Title: Schizosaccharomyces pombe CRAL-TRIO domain-containing protein C23B6.04c (SPCC23B6.04c)

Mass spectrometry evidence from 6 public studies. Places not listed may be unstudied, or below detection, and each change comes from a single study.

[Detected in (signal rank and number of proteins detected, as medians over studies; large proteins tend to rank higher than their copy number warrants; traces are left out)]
- cultured cells [rank 640 of 1800 (4 studies, 390 to 1000)]

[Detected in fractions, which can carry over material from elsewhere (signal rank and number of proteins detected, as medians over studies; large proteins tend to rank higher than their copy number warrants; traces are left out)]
- cultured cells, culture medium [rank 320 of 2800 (1 study)]

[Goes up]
- phosphate-free medium for 24 h vs before starvation, in Schizosaccharomyces pombe whole-cell lysates: 1.4x